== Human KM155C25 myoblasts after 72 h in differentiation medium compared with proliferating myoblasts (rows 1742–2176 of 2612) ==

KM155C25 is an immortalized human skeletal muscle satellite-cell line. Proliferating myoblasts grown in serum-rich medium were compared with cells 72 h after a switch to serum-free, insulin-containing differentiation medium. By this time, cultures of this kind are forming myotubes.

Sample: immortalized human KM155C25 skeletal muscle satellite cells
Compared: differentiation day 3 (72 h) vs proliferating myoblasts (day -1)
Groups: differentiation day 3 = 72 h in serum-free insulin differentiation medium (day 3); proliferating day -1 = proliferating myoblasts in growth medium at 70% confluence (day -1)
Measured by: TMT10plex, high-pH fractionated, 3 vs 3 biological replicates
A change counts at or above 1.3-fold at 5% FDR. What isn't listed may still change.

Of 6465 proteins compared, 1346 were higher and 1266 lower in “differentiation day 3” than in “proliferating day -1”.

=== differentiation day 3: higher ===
gene	protein_name	fold	same_direction_in
KIF13A	Kinesin-like protein KIF13A	1.4x	3/3
NDUFS6	NADH dehydrogenase [ubiquinone] iron-sulfur protein 6, mitochondrial	1.4x	3/3
CDS2	Phosphatidate cytidylyltransferase 2	1.4x	3/3
SSH3	Protein phosphatase Slingshot homolog 3	1.4x	3/3
SZT2	KICSTOR complex protein SZT2	1.4x	3/3
NIPSNAP3A	Protein NipSnap homolog 3A	1.4x	3/3
C1orf122	Uncharacterized protein C1orf122	1.4x	3/3
ANXA6	Annexin A6	1.4x	3/3
FYN	Tyrosine-protein kinase Fyn	1.4x	3/3
PSME2	Proteasome activator complex subunit 2	1.4x	3/3
DERL2	Derlin-2	1.4x	3/3
ALDH9A1	4-trimethylaminobutyraldehyde dehydrogenase	1.4x	3/3
PCYOX1L	Prenylcysteine oxidase 1-like	1.4x	3/3
PURB	Transcriptional regulator protein Pur-beta	1.4x	3/3
UBTD2	Ubiquitin domain-containing protein 2	1.4x	3/3
DHCR7	7-dehydrocholesterol reductase	1.4x	3/3
RAB11FIP5	Rab11 family-interacting protein 5	1.4x	3/3
ARMCX2	Armadillo repeat-containing X-linked protein 2	1.4x	3/3
PLIN3	Perilipin-3	1.4x	3/3
MLLT3	Protein AF-9	1.4x	3/3
WDR37	WD repeat-containing protein 37	1.4x	3/3
DNASE1L1	Deoxyribonuclease-1-like 1	1.4x	3/3
RDH13	Retinol dehydrogenase 13	1.4x	3/3
CD151	CD151 antigen	1.4x	3/3
SMIM7	Small integral membrane protein 7	1.4x	3/3
HIBCH	3-hydroxyisobutyryl-CoA hydrolase, mitochondrial	1.4x	3/3
LAMTOR3	Ragulator complex protein LAMTOR3	1.4x	3/3
QDPR	Dihydropteridine reductase	1.4x	3/3
KIF5B	Kinesin-1 heavy chain	1.4x	3/3
FUT11	GDP-fucose protein O-fucosyltransferase 4	1.4x	3/3
PPP4R3A	Serine/threonine-protein phosphatase 4 regulatory subunit 3A	1.4x	3/3
SAMM50	Sorting and assembly machinery component 50 homolog	1.4x	3/3
GSN	Gelsolin	1.4x	3/3
BORCS5	BLOC-1-related complex subunit 5	1.4x	3/3
ME2	NAD-dependent malic enzyme, mitochondrial	1.4x	3/3
KLHL36	Kelch-like protein 36	1.4x	3/3
ZEB2	Zinc finger E-box-binding homeobox 2	1.4x	3/3
EPHA4	Ephrin type-A receptor 4	1.4x	3/3
ACSS2	Acetyl-coenzyme A synthetase, cytoplasmic	1.4x	3/3
CHMP2A	Charged multivesicular body protein 2a	1.4x	3/3
ECI1	Enoyl-CoA delta isomerase 1, mitochondrial	1.4x	3/3
TMED4	Transmembrane emp24 domain-containing protein 4	1.4x	3/3
GNAI1	Guanine nucleotide-binding protein G(i) subunit alpha-1	1.4x	3/3
APOO	MICOS complex subunit MIC26	1.4x	3/3
SUN1	SUN domain-containing protein 1	1.4x	3/3
RCN2	Reticulocalbin-2	1.4x	3/3
FKBP4	Peptidyl-prolyl cis-trans isomerase FKBP4	1.4x	3/3
IDH3B	Isocitrate dehydrogenase [NAD] subunit beta, mitochondrial	1.4x	3/3
IMMT	MICOS complex subunit MIC60	1.4x	3/3
TXNRD2	Thioredoxin reductase 2, mitochondrial	1.4x	3/3
GGA2	ADP-ribosylation factor-binding protein GGA2	1.4x	3/3
ATP5F1D	ATP synthase F(1) complex subunit delta, mitochondrial	1.4x	3/3
BDH2	Dehydrogenase/reductase SDR family member 6	1.4x	3/3
FAM107B	Protein FAM107B	1.4x	3/3
UQCC1	Ubiquinol-cytochrome c reductase complex assembly factor 1	1.4x	3/3
MTHFD1L	Monofunctional C1-tetrahydrofolate synthase, mitochondrial	1.4x	3/3
ACOT9	Acyl-coenzyme A thioesterase 9, mitochondrial	1.4x	3/3
TRAK1	Trafficking kinesin-binding protein 1	1.4x	3/3
GSDME	Gasdermin-E	1.4x	3/3
HSPA1A	Heat shock 70 kDa protein 1A	1.4x	3/3
KLC4	Kinesin light chain 4	1.4x	3/3
TRMU	Mitochondrial tRNA-specific 2-thiouridylase 1	1.4x	3/3
DHTKD1	2-oxoadipate dehydrogenase complex component E1	1.4x	3/3
DNAJC25	DnaJ homolog subfamily C member 25	1.4x	3/3
DIP2B	Disco-interacting protein 2 homolog B	1.4x	3/3
GNB2	Guanine nucleotide-binding protein G(I)/G(S)/G(T) subunit beta-2	1.4x	3/3
PSMD10	26S proteasome non-ATPase regulatory subunit 10	1.4x	3/3
RIOX1	Ribosomal oxygenase 1	1.4x	3/3
IFT27	Intraflagellar transport protein 27 homolog	1.4x	3/3
GNS	N-acetylglucosamine-6-sulfatase	1.4x	3/3
SSBP4	Single-stranded DNA-binding protein 4	1.4x	3/3
MYO10	Unconventional myosin-X	1.4x	3/3
PLXNA1	Plexin-A1	1.4x	3/3
SMARCC2	SWI/SNF complex subunit SMARCC2	1.4x	3/3
RPN2	Dolichyl-diphosphooligosaccharide--protein glycosyltransferase subunit 2	1.4x	3/3
ARMCX1	Armadillo repeat-containing X-linked protein 1	1.4x	3/3
P4HA1	Prolyl 4-hydroxylase subunit alpha-1	1.4x	3/3
CC2D1A	Coiled-coil and C2 domain-containing protein 1A	1.4x	3/3
TIMM13	Mitochondrial import inner membrane translocase subunit Tim13	1.4x	3/3
TUFM	Elongation factor Tu, mitochondrial	1.4x	3/3
FAM234A	Protein FAM234A	1.4x	3/3
NRIP1	Nuclear receptor-interacting protein 1	1.4x	3/3
SERPINB1	Leukocyte elastase inhibitor	1.4x	3/3
TUBB6	Tubulin beta-6 chain	1.4x	3/3
HUWE1	E3 ubiquitin-protein ligase HUWE1	1.4x	3/3
ARL8B	ADP-ribosylation factor-like protein 8B	1.4x	3/3
NDUFV1	NADH dehydrogenase [ubiquinone] flavoprotein 1, mitochondrial	1.4x	3/3
NDUFA10	NADH dehydrogenase [ubiquinone] 1 alpha subcomplex subunit 10, mitochondrial	1.4x	3/3
ATAD1	Outer mitochondrial transmembrane helix translocase	1.4x	3/3
DGKZ	Diacylglycerol kinase zeta	1.4x	3/3
PLCD3	1-phosphatidylinositol 4,5-bisphosphate phosphodiesterase delta-3	1.4x	3/3
VAT1	Synaptic vesicle membrane protein VAT-1 homolog	1.4x	3/3
AMPD2	AMP deaminase 2	1.4x	3/3
BORCS6	BLOC-1-related complex subunit 6	1.4x	3/3
TACC2	Transforming acidic coiled-coil-containing protein 2	1.4x	3/3
NDUFB6	NADH dehydrogenase [ubiquinone] 1 beta subcomplex subunit 6	1.4x	3/3
TMEM11	Transmembrane protein 11, mitochondrial	1.4x	3/3
Mgu	Uroporphyrinogen-III synthase	1.4x	3/3
MRPL2	Large ribosomal subunit protein uL2m	1.4x	3/3
HADHA	Trifunctional enzyme subunit alpha, mitochondrial	1.4x	3/3
DSTN	Destrin	1.4x	3/3
BRCC3	Lys-63-specific deubiquitinase BRCC36	1.4x	3/3
IPO13	Importin-13	1.4x	3/3
CTSD	Cathepsin D	1.4x	3/3
ACAA1	3-ketoacyl-CoA thiolase, peroxisomal	1.4x	3/3
ME1	NADP-dependent malic enzyme	1.4x	3/3
MFF	Mitochondrial fission factor	1.4x	3/3
NES	Nestin	1.4x	3/3
DIPK2A	Divergent protein kinase domain 2A	1.4x	3/3
SCO1	Protein SCO1 homolog, mitochondrial	1.4x	3/3
PPP1R11	E3 ubiquitin-protein ligase PPP1R11	1.4x	3/3
PIGK	GPI-anchor transamidase	1.4x	3/3
FBXW9	F-box/WD repeat-containing protein 9	1.4x	3/3
RMND5A	E3 ubiquitin-protein transferase RMND5A	1.4x	3/3
HM13	Signal peptide peptidase	1.4x	3/3
MIA3	Transport and Golgi organization protein 1 homolog	1.4x	3/3
C2orf76	UPF0538 protein C2orf76	1.4x	3/3
MCEE	Methylmalonyl-CoA epimerase, mitochondrial	1.4x	3/3
MDP1	Magnesium-dependent phosphatase 1	1.4x	3/3
OGFOD3	2-oxoglutarate and iron-dependent oxygenase domain-containing protein 3	1.4x	3/3
ALG5	Dolichyl-phosphate beta-glucosyltransferase	1.4x	3/3
HS1BP3	HCLS1-binding protein 3	1.4x	3/3
STT3B	Dolichyl-diphosphooligosaccharide--protein glycosyltransferase subunit STT3B	1.4x	3/3
IDH3A	Isocitrate dehydrogenase [NAD] subunit alpha, mitochondrial	1.4x	3/3
CAMK2D	Calcium/calmodulin-dependent protein kinase type II subunit delta	1.4x	3/3
NDUFA9	NADH dehydrogenase [ubiquinone] 1 alpha subcomplex subunit 9, mitochondrial	1.4x	3/3
LSP1	Lymphocyte-specific protein 1	1.4x	3/3
HMGCL	Hydroxymethylglutaryl-CoA lyase, mitochondrial	1.4x	3/3
TMEM192	Transmembrane protein 192	1.4x	3/3
L3HYPDH	Trans-3-hydroxy-L-proline dehydratase	1.4x	3/3
DDX39B	Spliceosome RNA helicase DDX39B	1.4x	3/3
LYPLAL1	Lysophospholipase-like protein 1	1.4x	3/3
COA3	Cytochrome c oxidase assembly factor 3 homolog, mitochondrial	1.4x	3/3
UBE2O	(E3-independent) E2 ubiquitin-conjugating enzyme	1.4x	3/3
APOOL	MICOS complex subunit MIC27	1.4x	3/3
MDH2	Malate dehydrogenase, mitochondrial	1.4x	3/3
LAGE3	EKC/KEOPS complex subunit LAGE3	1.4x	3/3
YWHAG	14-3-3 protein gamma	1.4x	3/3
VDAC1	Non-selective voltage-gated ion channel VDAC1	1.4x	3/3
EXOC8	Exocyst complex component 8	1.4x	3/3
NDUFS3	NADH dehydrogenase [ubiquinone] iron-sulfur protein 3, mitochondrial	1.4x	3/3
REPIN1	DNA-binding protein REPIN1	1.4x	3/3
TUFT1	Tuftelin	1.4x	3/3
RNF121	E3 ubiquitin ligase RNF121	1.4x	3/3
MT-CYB	Cytochrome b	1.4x	3/3
PLEC	Plectin	1.4x	3/3
PNPLA8	Calcium-independent phospholipase A2-gamma	1.4x	3/3
PDHX	Pyruvate dehydrogenase protein X component, mitochondrial	1.4x	3/3
ACAD11	Acyl-CoA dehydrogenase family member 11	1.4x	3/3
PTCD3	Small ribosomal subunit protein mS39	1.4x	3/3
CNP	2',3'-cyclic-nucleotide 3'-phosphodiesterase	1.4x	3/3
SEMA3C	Semaphorin-3C	1.4x	3/3
MRPS31	Small ribosomal subunit protein mS31	1.4x	3/3
IBA57	Iron-sulfur cluster assembly factor IBA57, mitochondrial	1.4x	3/3
PLPBP	Pyridoxal phosphate homeostasis protein	1.4x	3/3
POLR3E	DNA-directed RNA polymerase III subunit RPC5	1.4x	3/3
AFG3L2	Mitochondrial inner membrane m-AAA protease component AFG3L2	1.4x	3/3
SDF2L1	Stromal cell-derived factor 2-like protein 1	1.4x	3/3
PCK2	Phosphoenolpyruvate carboxykinase [GTP], mitochondrial	1.4x	3/3
LAMTOR1	Ragulator complex protein LAMTOR1	1.4x	3/3
UQCRC1	Cytochrome b-c1 complex subunit 1, mitochondrial	1.4x	3/3
LRRN4CL	LRRN4 C-terminal-like protein	1.4x	3/3
CIC	Protein capicua homolog	1.4x	3/3
TAPBP	Tapasin	1.4x	3/3
DNAJC30	DnaJ homolog subfamily C member 30, mitochondrial	1.4x	3/3
TNRC6C	Trinucleotide repeat-containing gene 6C protein	1.4x	3/3
RABGAP1	Rab GTPase-activating protein 1	1.4x	3/3
SLC25A20	Mitochondrial carnitine/acylcarnitine carrier protein	1.4x	3/3
RAP2B	Ras-related protein Rap-2b	1.4x	3/3
MLX	Max-like protein X	1.4x	3/3
PIGS	GPI-anchor transamidase component PIGS	1.4x	3/3
TSC1	Hamartin	1.4x	3/3
NDUFS5	NADH dehydrogenase [ubiquinone] iron-sulfur protein 5	1.4x	3/3
RELL1	RELT-like protein 1	1.4x	3/3
CYBC1	Cytochrome b-245 chaperone 1	1.4x	3/3
ENGASE	Cytosolic endo-beta-N-acetylglucosaminidase	1.4x	3/3
NUDT19	Acyl-coenzyme A diphosphatase NUDT19	1.4x	3/3
TMEM126A	Transmembrane protein 126A	1.4x	3/3
EYA4	Protein phosphatase EYA4	1.4x	3/3
SUGP2	SURP and G-patch domain-containing protein 2	1.4x	3/3
H2AC12	Histone H2A type 1-H	1.4x	3/3
HTRA2	Serine protease HTRA2, mitochondrial	1.4x	3/3
TPRG1L	Tumor protein p63-regulated gene 1-like protein	1.4x	3/3
QSOX2	Sulfhydryl oxidase 2	1.4x	3/3
PNPT1	Polyribonucleotide nucleotidyltransferase 1, mitochondrial	1.4x	3/3
PEX2	Peroxisome biogenesis factor 2	1.4x	3/3
UQCC6	Ubiquinol-cytochrome c reductase complex assembly factor 6	1.4x	3/3
HAX1	HCLS1-associated protein X-1	1.4x	3/3
PPP1R14B	Protein phosphatase 1 regulatory subunit 14B	1.4x	3/3
ACOX3	Peroxisomal acyl-coenzyme A oxidase 3	1.4x	3/3
LPCAT4	Lysophospholipid acyltransferase LPCAT4	1.4x	3/3
SACS	Sacsin	1.4x	3/3
NDUFB7	NADH dehydrogenase [ubiquinone] 1 beta subcomplex subunit 7	1.4x	3/3
TRAPPC9	Trafficking protein particle complex subunit 9	1.4x	3/3
LAMP2	Lysosome-associated membrane glycoprotein 2	1.4x	3/3
PPP3R1	Calcineurin subunit B type 1	1.4x	3/3
PYURF	Protein preY, mitochondrial	1.4x	3/3
MAPKAPK2	MAP kinase-activated protein kinase 2	1.4x	3/3
UQCRFS1	Cytochrome b-c1 complex subunit Rieske, mitochondrial	1.4x	3/3
RAB5B	Ras-related protein Rab-5B	1.4x	3/3
DPP3	Dipeptidyl peptidase 3	1.4x	3/3
PIGN	GPI ethanolamine phosphate transferase 1	1.4x	3/3
STX18	Syntaxin-18	1.4x	3/3
VPS33A	Vacuolar protein sorting-associated protein 33A	1.4x	3/3
LSS	Lanosterol synthase	1.4x	3/3
OAS3	2'-5'-oligoadenylate synthase 3	1.4x	3/3
NBAS	NBAS subunit of NRZ tethering complex	1.4x	3/3
NDUFS8	NADH dehydrogenase [ubiquinone] iron-sulfur protein 8, mitochondrial	1.4x	3/3
DCAF16	DDB1- and CUL4-associated factor 16	1.4x	3/3
RANBP3	Ran-binding protein 3	1.4x	3/3
SLC33A1	Acetyl-coenzyme A transporter 1	1.4x	3/3
TRMT10A	tRNA methyltransferase 10 homolog A	1.4x	3/3
SLC25A35	Solute carrier family 25 member 35	1.4x	3/3
CHKB	Choline/ethanolamine kinase	1.4x	3/3
TRPT1	tRNA 2'-phosphotransferase 1	1.4x	3/3
GPSM2	G-protein-signaling modulator 2	1.4x	3/3
LRSAM1	E3 ubiquitin-protein ligase LRSAM1	1.4x	3/3

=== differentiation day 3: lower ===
symbol	description	fold	same_direction_in
DEK	Protein DEK	1.4x	3/3
MAP3K6	Mitogen-activated protein kinase kinase kinase 6	1.4x	3/3
ANXA7	Annexin A7	1.4x	3/3
BCAR3	Breast cancer anti-estrogen resistance protein 3	1.4x	3/3
FLOT1	Flotillin-1	1.4x	3/3
TMA7	Translation machinery-associated protein 7	1.4x	3/3
SMG9	Nonsense-mediated mRNA decay factor SMG9	1.4x	3/3
IFT25	Intraflagellar transport protein 25 homolog	1.4x	3/3
GLRX3	Glutaredoxin-3	1.4x	3/3
SMTN	Smoothelin	1.4x	3/3
EXTL2	Exostosin-like 2	1.4x	3/3
NSD3	Histone-lysine N-methyltransferase NSD3	1.4x	3/3
MCRIP1	Mapk-regulated corepressor-interacting protein 1	1.4x	3/3
LASP1	LIM and SH3 domain protein 1	1.4x	3/3
EIF4G2	Eukaryotic translation initiation factor 4 gamma 2	1.4x	3/3
PHF6	PHD finger protein 6	1.4x	3/3
EXOSC3	Exosome complex component RRP40	1.4x	3/3
MPG	DNA-3-methyladenine glycosylase	1.4x	3/3
UPF1	Regulator of nonsense transcripts 1	1.4x	3/3
PEAK1	Inactive tyrosine-protein kinase PEAK1	1.4x	3/3
CAPN5	Calpain-5	1.4x	3/3
SLC26A2	Sulfate transporter	1.4x	3/3
TLN1	Talin-1	1.4x	3/3
LEO1	RNA polymerase-associated protein LEO1	1.4x	3/3
CGGBP1	CGG triplet repeat-binding protein 1	1.4x	3/3
POMK	Protein O-mannose kinase	1.4x	3/3
ANPEP	Aminopeptidase N	1.4x	3/3
C9orf78	Splicing factor C9orf78	1.4x	3/3
SUMF2	Inactive C-alpha-formylglycine-generating enzyme 2	1.4x	3/3
PRPS2	Ribose-phosphate pyrophosphokinase 2	1.4x	3/3
CRACR2A	EF-hand calcium-binding domain-containing protein 4B	1.4x	3/3
PYGB	Glycogen phosphorylase, brain form	1.4x	3/3
MEAK7	MTOR-associated protein MEAK7	1.4x	3/3
AAAS	Aladin	1.4x	3/3
PRMT5	Protein arginine N-methyltransferase 5	1.4x	3/3
RNGTT	mRNA-capping enzyme	1.4x	3/3
USP10	Ubiquitin carboxyl-terminal hydrolase 10	1.4x	3/3
OSBPL11	Oxysterol-binding protein-related protein 11	1.4x	3/3
SF3B4	Splicing factor 3B subunit 4	1.4x	3/3
LPIN2	Phosphatidate phosphatase LPIN2	1.4x	3/3
SPECC1L	Cytospin-A	1.4x	3/3
PTP4A2	Protein tyrosine phosphatase type IVA 2	1.4x	3/3
KPNB1	Importin subunit beta-1	1.4x	3/3
GSTO1	Glutathione S-transferase omega-1	1.4x	3/3
CDC42EP4	Cdc42 effector protein 4	1.4x	3/3
RAB8A	Ras-related protein Rab-8A	1.4x	3/3
NEDD4	E3 ubiquitin-protein ligase NEDD4	1.4x	3/3
BTF3	Transcription factor BTF3	1.4x	3/3
GART	Trifunctional purine biosynthetic protein adenosine-3	1.4x	3/3
HNRNPDL	Heterogeneous nuclear ribonucleoprotein D-like	1.4x	3/3
TRMT13	tRNA:m(4)X modification enzyme TRM13 homolog	1.4x	3/3
SMARCA5	SWI/SNF-related matrix-associated actin-dependent regulator of chromatin subfamily A member 5	1.4x	3/3
DCUN1D3	DCN1-like protein 3	1.4x	3/3
NF2	Merlin	1.4x	3/3
AUTS2	Autism susceptibility gene 2 protein	1.4x	3/3
KIDINS220	Kinase D-interacting substrate of 220 kDa	1.4x	3/3
DAXX	Death domain-associated protein 6	1.4x	3/3
M6PR	Cation-dependent mannose-6-phosphate receptor	1.4x	3/3
RAN	GTP-binding nuclear protein Ran	1.4x	3/3
HNRNPF	Heterogeneous nuclear ribonucleoprotein F	1.4x	3/3
EIF3A	Eukaryotic translation initiation factor 3 subunit A	1.4x	3/3
DCTN4	Dynactin subunit 4	1.4x	3/3
ERI1	3'-5' exoribonuclease 1	1.4x	3/3
CLTC	Clathrin heavy chain 1	1.4x	3/3
PDLIM1	PDZ and LIM domain protein 1	1.4x	3/3
ATP13A3	Polyamine-transporting ATPase 13A3	1.4x	3/3
EHD1	EH domain-containing protein 1	1.4x	3/3
HEATR5B	HEAT repeat-containing protein 5B	1.4x	3/3
DHX36	ATP-dependent DNA/RNA helicase DHX36	1.4x	3/3
EXOSC4	Exosome complex component RRP41	1.4x	3/3
PPM1G	Protein phosphatase 1G	1.4x	3/3
ITPRIP	Inositol 1,4,5-trisphosphate receptor-interacting protein	1.4x	3/3
CORO1C	Coronin-1C	1.4x	3/3
TKT	Transketolase	1.4x	3/3
SLC25A6	ADP/ATP translocase 3	1.4x	3/3
TRIM26	Tripartite motif-containing protein 26	1.4x	3/3
PXDN	Peroxidasin homolog	1.4x	3/3
C11orf68	UPF0696 protein C11orf68	1.4x	3/3
DBNL	Drebrin-like protein	1.4x	3/3
FKBP10	Peptidyl-prolyl cis-trans isomerase FKBP10	1.4x	3/3
NFX1	Transcriptional repressor NF-X1	1.4x	3/3
PQBP1	Polyglutamine-binding protein 1	1.4x	3/3
SECISBP2L	Selenocysteine insertion sequence-binding protein 2-like	1.4x	3/3
MBIP	MAP3K12-binding inhibitory protein 1	1.4x	3/3
MICALL1	MICAL-like protein 1	1.4x	3/3
UBE2Z	Ubiquitin-conjugating enzyme E2 Z	1.4x	3/3
CACYBP	Calcyclin-binding protein	1.4x	3/3
TPT1	Translationally-controlled tumor protein	1.4x	3/3
CD63	CD63 antigen	1.4x	3/3
CHD1	Chromodomain-helicase-DNA-binding protein 1	1.4x	3/3
IMPDH2	Inosine-5'-monophosphate dehydrogenase 2	1.4x	3/3
RBMS2	RNA-binding motif, single-stranded-interacting protein 2	1.4x	3/3
RAP1B	Ras-related protein Rap-1b	1.4x	3/3
GOLPH3	Golgi phosphoprotein 3	1.4x	3/3
PDLIM2	PDZ and LIM domain protein 2	1.4x	3/3
AGFG2	Arf-GAP domain and FG repeat-containing protein 2	1.4x	3/3
TCP11L1	T-complex protein 11-like protein 1	1.4x	3/3
TTYH3	Protein tweety homolog 3	1.4x	3/3
RPL11	Large ribosomal subunit protein uL5	1.4x	3/3
JMJD6	Bifunctional arginine demethylase and lysyl-hydroxylase JMJD6	1.4x	3/3
TBCE	Tubulin-specific chaperone E	1.4x	3/3
P3H1	Prolyl 3-hydroxylase 1	1.4x	3/3
RTF2	Replication termination factor 2	1.4x	3/3
LRRC59	Leucine-rich repeat-containing protein 59	1.4x	3/3
CHMP1A	Charged multivesicular body protein 1a	1.4x	3/3
RPL18	Large ribosomal subunit protein eL18	1.4x	3/3
H6PD	GDH/6PGL endoplasmic bifunctional protein	1.4x	3/3
FOXP1	Forkhead box protein P1	1.4x	3/3
CAPNS1	Calpain small subunit 1	1.4x	3/3
ELAC2	Zinc phosphodiesterase ELAC protein 2	1.4x	3/3
CUEDC1	CUE domain-containing protein 1	1.4x	3/3
POLR2G	DNA-directed RNA polymerase II subunit RPB7	1.4x	3/3
MMTAG2	Multiple myeloma tumor-associated protein 2	1.4x	3/3
RAPH1	Ras-associated and pleckstrin homology domains-containing protein 1	1.4x	3/3
TJP1	Tight junction protein 1	1.4x	3/3
TUBB2B	Tubulin beta-2B chain	1.4x	3/3
WIPI2	WD repeat domain phosphoinositide-interacting protein 2	1.4x	3/3
CAPZB	F-actin-capping protein subunit beta	1.4x	3/3
BRAT1	Integrator complex assembly factor BRAT1	1.4x	3/3
RER1	Protein RER1	1.4x	3/3
MAP4K4	Mitogen-activated protein kinase kinase kinase kinase 4	1.4x	3/3
SAMD9	Sterile alpha motif domain-containing protein 9	1.4x	3/3
CDK12	Cyclin-dependent kinase 12	1.4x	3/3
AVL9	Late secretory pathway protein AVL9 homolog	1.4x	3/3
HAUS3	HAUS augmin-like complex subunit 3	1.4x	3/3
FNDC3A	Fibronectin type-III domain-containing protein 3A	1.4x	3/3
TMEM248	Transmembrane protein 248	1.4x	3/3
FTH1	Ferritin heavy chain	1.4x	3/3
PHAX	Phosphorylated adapter RNA export protein	1.4x	3/3
PLIN2	Perilipin-2	1.4x	3/3
MOSPD2	Motile sperm domain-containing protein 2	1.4x	3/3
ENO1	Alpha-enolase	1.4x	3/3
MME	Neprilysin	1.4x	3/3
PTPN14	Tyrosine-protein phosphatase non-receptor type 14	1.4x	3/3
SERPINE2	Glia-derived nexin	1.4x	3/3
YAP1	Transcriptional coactivator YAP1	1.4x	3/3
PCNP	PEST proteolytic signal-containing nuclear protein	1.4x	3/3
EIF6	Eukaryotic translation initiation factor 6	1.4x	3/3
RAB34	Ras-related protein Rab-34	1.4x	3/3
PWP1	Periodic tryptophan protein 1 homolog	1.4x	3/3
STK24	Serine/threonine-protein kinase 24	1.4x	3/3
QRICH1	Transcriptional regulator QRICH1	1.4x	3/3
DNAAF10	Dynein axonemal assembly factor 10	1.4x	3/3
ACTN1	Alpha-actinin-1	1.4x	3/3
TUBB3	Tubulin beta-3 chain	1.4x	3/3
TECR	Very-long-chain enoyl-CoA reductase	1.4x	3/3
AP3D1	AP-3 complex subunit delta-1	1.4x	3/3
SPTLC1	Serine palmitoyltransferase 1	1.4x	3/3
PGLS	6-phosphogluconolactonase	1.4x	3/3
TUBA1A	Tubulin alpha-1A chain	1.4x	3/3
SP100	Nuclear autoantigen Sp-100	1.4x	3/3
EXOSC7	Exosome complex component RRP42	1.4x	3/3
POLR1F	DNA-directed RNA polymerase I subunit RPA43	1.4x	3/3
GSKIP	GSK3B-interacting protein	1.4x	3/3
CHST3	Carbohydrate sulfotransferase 3	1.4x	3/3
CYCS	Cytochrome c	1.4x	3/3
EED	Polycomb protein EED	1.4x	3/3
ELOB	Elongin-B	1.4x	3/3
BAZ1B	Tyrosine-protein kinase BAZ1B	1.4x	3/3
GLUL	Glutamine synthetase	1.4x	3/3
CYP51A1	Lanosterol 14-alpha demethylase	1.4x	3/3
MICAL3	[F-actin]-monooxygenase MICAL3	1.4x	3/3
RANBP1	Ran-specific GTPase-activating protein	1.4x	3/3
GLCE	D-glucuronyl C5-epimerase	1.4x	3/3
MARK3	MAP/microtubule affinity-regulating kinase 3	1.4x	3/3
TSR1	Pre-rRNA-processing protein TSR1 homolog	1.4x	3/3
CTDSPL2	CTD small phosphatase-like protein 2	1.4x	3/3
RCC2	Protein RCC2	1.4x	3/3
CENPB	Major centromere autoantigen B	1.4x	3/3
CALM2	Calmodulin-2	1.4x	3/3
OSBPL8	Oxysterol-binding protein-related protein 8	1.4x	3/3
EIF2A	Eukaryotic translation initiation factor 2A	1.4x	3/3
CIZ1	Cip1-interacting zinc finger protein	1.4x	3/3
TALDO1	Transaldolase	1.4x	3/3
COLGALT1	Procollagen galactosyltransferase 1	1.4x	3/3
S100A2	Protein S100-A2	1.4x	3/3
RAB32	Ras-related protein Rab-32	1.4x	3/3
RPS2	Small ribosomal subunit protein uS5	1.4x	3/3
PML	Protein PML	1.4x	3/3
ZPR1	Zinc finger protein ZPR1	1.3x	3/3
SERPINB8	Serpin B8	1.3x	3/3
IPO7	Importin-7	1.3x	3/3
CCT4	T-complex protein 1 subunit delta	1.3x	3/3
EEF2	Elongation factor 2	1.3x	3/3
TCEA1	Transcription elongation factor A protein 1	1.3x	3/3
TTI1	TELO2-interacting protein 1 homolog	1.3x	3/3
ZNF703	Zinc finger protein 703	1.3x	3/3
MPRIP	Myosin phosphatase Rho-interacting protein	1.3x	3/3
UBE2H	Ubiquitin-conjugating enzyme E2 H	1.3x	3/3
IPO9	Importin-9	1.3x	3/3
BUB3	Mitotic checkpoint protein BUB3	1.3x	3/3
EYA3	Protein phosphatase EYA3	1.3x	3/3
LMF2	Lipase maturation factor 2	1.3x	3/3
ATXN7	Ataxin-7	1.3x	3/3
SLC35B2	Adenosine 3'-phospho 5'-phosphosulfate transporter 1	1.3x	3/3
ARPC5	Actin-related protein 2/3 complex subunit 5	1.3x	3/3
ZNF189	Zinc finger protein 189	1.3x	3/3
TRPM4	Transient receptor potential cation channel subfamily M member 4	1.3x	3/3
GAS6	Growth arrest-specific protein 6	1.3x	3/3
UBE2A	Ubiquitin-conjugating enzyme E2 A	1.3x	3/3
FAM168A	Protein FAM168A	1.3x	3/3
BTF3L4	Transcription factor BTF3 homolog 4	1.3x	3/3
MTA2	Metastasis-associated protein MTA2	1.3x	3/3
WDR11	WD repeat-containing protein 11	1.3x	3/3
TNS2	Tensin-2	1.3x	3/3
SUPT16H	FACT complex subunit SPT16	1.3x	3/3
ZNF174	Zinc finger protein 174	1.3x	2/2
SP3	Transcription factor Sp3	1.3x	3/3
PEG10	Retrotransposon-derived protein PEG10	1.3x	3/3
URI1	Unconventional prefoldin RPB5 interactor 1	1.3x	3/3
TSPYL1	Testis-specific Y-encoded-like protein 1	1.3x	3/3
MTAP	S-methyl-5'-thioadenosine phosphorylase	1.3x	3/3
FILIP1L	Filamin A-interacting protein 1-like	1.3x	3/3
CBR3	Carbonyl reductase [NADPH] 3	1.3x	3/3
BUD31	Protein BUD31 homolog	1.3x	3/3
CBX3	Chromobox protein homolog 3	1.3x	3/3
GABPA	GA-binding protein alpha chain	1.3x	3/3
PAPOLG	Poly(A) polymerase gamma	1.3x	3/3